Mus musculus Prdx2 (Peroxiredoxin-2) (entries 1 to 209 of 629)

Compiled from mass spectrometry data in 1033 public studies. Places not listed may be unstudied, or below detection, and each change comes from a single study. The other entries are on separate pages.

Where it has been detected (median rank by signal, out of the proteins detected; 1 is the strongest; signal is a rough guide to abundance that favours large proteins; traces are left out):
* embryonic cerebral cortex [rank 20 of 6200 (2 studies, 12 to 27)]
* cortical cultures (Mus musculus with Human alphaherpesvirus 1) [rank 28 of 4100 (1 study)]
* neuroblastoma tumor [rank 40 of 8200 (2 studies, 26 to 55)]
* pelvis [rank 35 of 6100 (1 study)]
* forearm bone [rank 39 of 6400 (1 study)]
* late 2-cell embryo [rank 36 of 5200 (2 studies, 31 to 40)]
* late 1-cell embryo [rank 36 of 5200 (2 studies, 33 to 39)]
* oocytes and preimplantation embryos [rank 26 of 2600 (1 study)]
* 3T3-L1 adipocytes [rank 33 of 3000 (1 study)]
* morula [rank 30 of 2400 (4 studies, 25 to 63)]
* cultured hippocampal neurons [rank 41 of 4400 (1 study)]
* 1-cell embryo [rank 29 of 2000 (2 studies, 27 to 31)]
* 2-cell embryo [rank 28 of 1800 (2 studies, 27 to 30)]
* metaphase II oocytes [rank 27 of 1600 (1 study)]
* cortical neurons [rank 47 of 4900 (9 studies, middle half 38 to 91)]
* MII oocytes [rank 43 of 3800 (4 studies, 32 to 46)]
* germinal vesicle oocytes [rank 44 of 3800 (2 studies, 28 to 60)]
* bone marrow [rank 37 of 2600 (5 studies, 18 to 80)]
* pancreatic epithelial cells [rank 54 of 5400 (1 study)]
* calvaria [rank 54 of 4600 (1 study)]
* granulosa cells [rank 46 of 3200 (1 study)]
* primary neurons [rank 58 of 5000 (2 studies, 49 to 68)]
* fetal liver HSPCs [rank 51 of 3800 (1 study)]
* cortical cultures [rank 44 of 2700 (2 studies, 32 to 55)]
* calvarial osteoblasts [rank 59 of 4800 (1 study)]
* 4-cell embryo [rank 36 of 1700 (4 studies, 24 to 61)]
* C2C12 myoblasts [rank 36 of 1700 (1 study)]
* neocortex [rank 64 of 5100 (1 study)]
* 8-cell embryo [rank 40 of 1900 (4 studies, 30 to 45)]
* inhibitory forebrain neurons [rank 58 of 3800 (1 study)]
* gonadal adipose tissue [rank 77 of 6400 (1 study)]
* cardiac outflow tract [rank 78 of 6200 (1 study)]
* bone marrow stromal cells [rank 28 of 800 (1 study)]
* reticulocytes [rank 45 of 2000 (1 study)]
* nucleus pulposus [rank 67 of 4300 (1 study)]
* oocytes [rank 46 of 2000 (8 studies, middle half 36 to 62)]
* spleen [rank 82 of 6100 (13 studies, middle half 45 to 120)]
* neural retina [rank 84 of 6200 (2 studies, 71 to 98)]
* blood basophils [rank 68 of 3700 (1 study)]
* pericytes [rank 81 of 5000 (1 study)]
* blood myeloid cells [rank 93 of 6000 (1 study)]
* cortico-hippocampal neurons [rank 74 of 3800 (1 study)]
* tail tendon [rank 60 of 2300 (1 study)]
* subcutaneous white adipose tissue [rank 98 of 6100 (3 studies, 86 to 160)]
* cochlea [rank 46 of 1300 (1 study)]
* retinal progenitor cells [rank 89 of 4700 (1 study)]
* GT1-7 cells [rank 79 of 3700 (1 study)]
* lung [rank 93 of 5000 (22 studies, middle half 73 to 180)]
* iKras PDAC cells [rank 94 of 5100 (1 study)]
* ovary [rank 110 of 6900 (2 studies, 95 to 120)]
* peripheral nerve [rank 72 of 2900 (1 study)]
* spinal cord [rank 78 of 3300 (6 studies, 68 to 110)]
* posterior presomitic mesoderm [rank 120 of 7400 (1 study)]
* C2C12 cells [rank 110 of 6100 (2 studies, 50 to 170)]
* bEnd.3 cells [rank 100 of 5300 (2 studies, 92 to 110)]
* embryo [rank 100 of 5400 (2 studies, 50 to 160)]
* hippocampal neurons [rank 120 of 7300 (2 studies, 56 to 190)]
* preosteoclasts [rank 110 of 5600 (1 study)]
* anterior presomitic mesoderm [rank 120 of 7500 (1 study)]
* olfactory bulb [rank 87 of 3600 (3 studies, 49 to 1700)]
* somites [rank 120 of 7500 (1 study)]
* pluripotent stem cells [rank 120 of 7000 (1 study)]
* neural stem cells [rank 86 of 3600 (4 studies, 63 to 290)]
* lung adenocarcinoma cells [rank 110 of 5500 (1 study)]
* cone photoreceptors [rank 51 of 1100 (1 study)]
* visceral adipose tissue [rank 120 of 6300 (2 studies, 98 to 150)]
* AML12 cells [rank 98 of 4100 (3 studies, 94 to 150)]
* astrocytes [rank 130 of 6800 (2 studies, 64 to 190)]
* brainstem [rank 110 of 5000 (2 studies, 65 to 150)]
* frontal cortex [rank 100 of 4200 (3 studies, 53 to 1100)]
* forebrain excitatory neurons [rank 110 of 4700 (1 study)]
* femur [rank 97 of 3700 (2 studies, 35 to 160)]
* full-grown oocytes [rank 90 of 3200 (2 studies, 47 to 130)]
* C2C12 myotubes [rank 98 of 3700 (4 studies, 20 to 200)]
* muscle stem cells [rank 120 of 5900 (2 studies, 59 to 190)]
* dentate gyrus granule cell layer [rank 99 of 3700 (1 study)]
* sciatic nerve [rank 120 of 5500 (6 studies, 84 to 450)]
* pancreatic cancer organoids [rank 120 of 5100 (1 study)]
* midbrain [rank 120 of 5100 (1 study)]
* cortical neurons (Mus musculus with West Nile virus) [rank 120 of 4800 (1 study)]
* pancreatic cancer cells [rank 150 of 7100 (1 study)]
* mixed forebrain culture [rank 100 of 3300 (1 study)]
* cortical projection neurons [rank 67 of 1400 (1 study)]
* embryo head [rank 150 of 7400 (1 study)]
* large intestine [rank 150 of 7300 (1 study)]
* forepaw [rank 110 of 3500 (1 study)]
* thymus [rank 170 of 7800 (3 studies, 110 to 200)]
* adipose tissue [rank 160 of 6500 (1 study)]
* stomach [rank 170 of 7700 (3 studies, 130 to 190)]
* Pfa1 cells [rank 130 of 4100 (1 study)]
* retina [rank 110 of 3000 (16 studies, middle half 68 to 240)]
* cerebellum [rank 120 of 3500 (12 studies, middle half 70 to 190)]
* subcutaneous adipose tissue [rank 160 of 6200 (2 studies, 140 to 180)]
* lens [rank 110 of 3100 (2 studies, 81 to 140)]
* spinal cord macrophages [rank 190 of 8400 (1 study)]
* blastocyst [rank 130 of 4200 (5 studies, 66 to 160)]
* neural progenitor cells [rank 100 of 2400 (3 studies, 82 to 160)]
* saliva [rank 110 of 2700 (1 study)]
* LM3 cells [rank 160 of 5800 (1 study)]
* aorta [rank 110 of 2800 (6 studies, 34 to 150)]
* NCU10K cells [rank 130 of 3600 (1 study)]
* pancreatic islets [rank 160 of 5500 (7 studies, 73 to 380)]
* Neuro-2a cells [rank 160 of 5200 (4 studies, 110 to 230)]
* hippocampal slice culture [rank 91 of 1800 (1 study)]
* MPC3 cells [rank 110 of 2500 (1 study)]
* muscle-tendon junction [rank 130 of 3400 (1 study)]
* head [rank 170 of 5800 (1 study)]
* kidney glomerulus [rank 210 of 8800 (1 study)]
* cerebral microvessels [rank 110 of 2300 (1 study)]
* cecal submucosal edema [rank 100 of 2100 (1 study)]
* brain [rank 150 of 4400 (47 studies, middle half 110 to 240)]
* back skin [rank 140 of 3600 (1 study)]
* activated splenocytes [rank 160 of 5000 (1 study)]
* corpus callosum [rank 160 of 5100 (2 studies)]
* brain endothelial cells [rank 130 of 3100 (7 studies, 66 to 160)]
* testis [rank 160 of 4800 (10 studies, middle half 91 to 200)]
* dorsal root ganglion [rank 200 of 7900 (3 studies, 150 to 900)]
* small cell lung cancer cells [rank 180 of 5700 (1 study)]
* mammary tumor cells [rank 120 of 2800 (2 studies, 80 to 170)]
* suprachiasmatic nucleus [rank 93 of 1500 (1 study)]
* blood progenitor cells [rank 220 of 8300 (1 study)]
* cortical thymic epithelial cells [rank 130 of 2900 (1 study)]
* spinal cord stem cell cultures [rank 170 of 4900 (1 study)]
* BV-2 cells [rank 190 of 6000 (5 studies, 160 to 820)]
* cerebral cortex [rank 160 of 4400 (16 studies, middle half 100 to 280)]
* prostate [rank 140 of 3100 (2 studies, 130 to 140)]
* bone marrow-derived macrophages (Mus musculus with Mycobacterium avium) [rank 120 of 2100 (1 study)]
* cortical GFP-negative cells [rank 160 of 3900 (2 studies, 120 to 200)]
* MutuDC cells [rank 210 of 6400 (1 study)]
* paw skin [rank 210 of 6900 (2 studies, 190 to 240)]
* Hepa 1-6 cells [rank 200 of 6100 (2 studies, 140 to 270)]
* microglia [rank 200 of 5600 (10 studies, middle half 160 to 270)]
* splenic red pulp macrophages [rank 210 of 6400 (1 study)]
* rectus femoris muscle [rank 140 of 2700 (1 study)]
* right ventricle [rank 190 of 4800 (4 studies, 140 to 280)]
* hippocampus [rank 170 of 4000 (48 studies, middle half 110 to 330)]
* hippocampal CA pyramidal cell layer [rank 170 of 3800 (1 study)]
* striatum [rank 190 of 4700 (11 studies, middle half 130 to 310)]
* medial prefrontal cortex [rank 130 of 2400 (1 study)]
* hypothalamus [rank 170 of 3900 (9 studies, middle half 130 to 260)]
* lens fiber cells [rank 130 of 2300 (1 study)]
* epididymal white adipose tissue [rank 190 of 4800 (5 studies, 94 to 320)]
* rod photoreceptors [rank 91 of 1100 (1 study)]
* left ventricle [rank 190 of 4600 (7 studies, 66 to 280)]
* colon tuft cells [rank 82 of 830 (1 study)]
* jejunum [rank 200 of 4500 (4 studies, 160 to 370)]
* peritoneal macrophages [rank 240 of 6800 (1 study)]
* alveolar macrophages [rank 190 of 4000 (1 study)]
* immortalized bone marrow-derived macrophages [rank 200 of 4400 (5 studies, 170 to 260)]
* intestinal organoids [rank 200 of 4600 (3 studies, 190 to 220)]
* glomerulus [rank 200 of 4200 (5 studies, 38 to 460)]
* skin [rank 160 of 2600 (4 studies, 100 to 490)]
* reprogrammed hepatocytes [rank 190 of 3800 (1 study)]
* CD4+ T cells [rank 240 of 6100 (9 studies, middle half 220 to 250)]
* thoracic aorta [rank 200 of 4400 (2 studies, 160 to 250)]
* soleus muscle [rank 180 of 3500 (8 studies, middle half 120 to 250)]
* heart infarct border zone [rank 170 of 2900 (1 study)]
* LSK hematopoietic stem and progenitor cells [rank 120 of 1500 (1 study)]
* distal colon [rank 240 of 6000 (1 study)]
* cortex [rank 180 of 3400 (4 studies, 96 to 260)]
* preCFU-E bone marrow progenitors [rank 210 of 4400 (1 study)]
* bone marrow-derived dendritic cells (Mus musculus with Murine coronavirus) [rank 160 of 2600 (1 study)]
* aortic arch [rank 130 of 1700 (3 studies, 120 to 350)]
* brown adipose tissue [rank 200 of 3800 (12 studies, middle half 180 to 240)]
* NIH-3T3 cells [rank 210 of 4300 (9 studies, middle half 180 to 370)]
* colonic mucus [rank 130 of 1500 (1 study)]
* embryonic fibroblasts [rank 230 of 4800 (26 studies, middle half 170 to 280)]
* MEF cells [rank 240 of 5100 (1 study)]
* heart left ventricle [rank 170 of 2500 (8 studies, middle half 140 to 180)]
* forebrain [rank 230 of 4700 (2 studies, 130 to 330)]
* spinal cord neural stem cells [rank 250 of 5400 (1 study)]
* tenocytes [rank 270 of 6200 (1 study)]
* kidney [rank 240 of 4800 (28 studies, middle half 190 to 340)]
* cecum [rank 220 of 4200 (1 study)]
* heart [rank 190 of 3300 (40 studies, middle half 130 to 230)]
* mini-oocytes [rank 270 of 6000 (1 study)]
* cancer-associated fibroblasts [rank 260 of 5500 (1 study)]
* pancreas [rank 240 of 4800 (4 studies, 230 to 390)]
* cultured microglia [rank 300 of 7000 (1 study)]
* IMG microglial cells [rank 310 of 7700 (2 studies, 210 to 410)]
* colon [rank 200 of 3300 (12 studies, middle half 160 to 250)]
* right atrium [rank 270 of 5500 (2 studies, 85 to 450)]
* marginal zone B cells [rank 250 of 4900 (1 study)]
* embryonic stem cells [rank 260 of 4900 (26 studies, middle half 190 to 330)]
* motor cortex [rank 160 of 2100 (1 study)]
* CT26 cells [rank 170 of 2100 (1 study)]
* splenic marginal zone B cells [rank 260 of 4900 (1 study)]
* pre-B cells [rank 200 of 3000 (2 studies, 140 to 260)]
* lineage-negative bone marrow cells [rank 230 of 4000 (1 study)]
* diaphragm [rank 290 of 6100 (1 study)]
* proximal colon [rank 290 of 5900 (1 study)]
* small mesenteric artery [rank 120 of 1100 (1 study)]
* lung tumor [rank 260 of 5000 (2 studies, 220 to 300)]
* dentate gyrus [rank 230 of 3800 (2 studies, 75 to 390)]
* circle of Willis [rank 240 of 4000 (1 study)]
* RAW264.7 cells [rank 240 of 3800 (6 studies, 200 to 390)]
* ascites [rank 150 of 1500 (2 studies, 120 to 180)]
* leukemia stem cells [rank 300 of 6100 (2 studies, 230 to 380)]
* Hoxb8-derived macrophages [rank 280 of 5100 (2 studies, 180 to 380)]
* hematopoietic progenitor cells [rank 320 of 6600 (1 study)]
* osteoclasts [rank 230 of 3400 (1 study)]
* Hoxb8 progenitor cells [rank 280 of 4800 (1 study)]
* RAW264.7 cells (Mus musculus with Streptococcus suis) [rank 210 of 2800 (1 study)]
* Paneth cells [rank 270 of 4600 (1 study)]
* preMegE bone marrow progenitors [rank 270 of 4200 (1 study)]
* colon crypt stem cells [rank 160 of 1600 (1 study)]
* spleen T cells [rank 240 of 3300 (1 study)]
* glomeruli [rank 410 of 9700 (1 study)]
* RIL-175 cells [rank 180 of 1900 (1 study)]